CELE_K07F5.15, Leydig cell tumor 10 kDa protein homolog in Caenorhabditis elegans [I7J4C6]

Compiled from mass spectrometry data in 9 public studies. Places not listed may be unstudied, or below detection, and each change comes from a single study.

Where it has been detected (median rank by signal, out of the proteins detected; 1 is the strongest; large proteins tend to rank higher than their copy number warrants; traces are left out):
whole body — no. 1800 of 5100 (3 studies, 1700 to 1900)
whole animal — no. 3100 of 5000 (3 studies, 2800 to 3300)
young adult — no. 3600 of 5400 (1 study)

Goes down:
UV-B (60 mJ/cm2, 6 h) vs mock treatment — whole L1 larvae of Caenorhabditis elegans (wild type N2) — 1.6× (n=5)
UV-B (60 mJ/cm2, 6 h) vs mock treatment — whole L1 larvae of Caenorhabditis elegans lin-52(n771) mutants — 1.9× (n=5)
day 5 vs day 1 of adulthood, wild type — whole adult C. elegans worms — 2.1× (n=4)
day 15 vs day 1 of adulthood, wild type — whole adult C. elegans worms — 4.1× (n=4)

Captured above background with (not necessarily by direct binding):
TurboID::PRG-1 pull-down vs TurboID::PIE-1 3'UTR control — TurboID proximity-labelling pull-downs from adult Caenorhabditis elegans — 3.1× (n=3)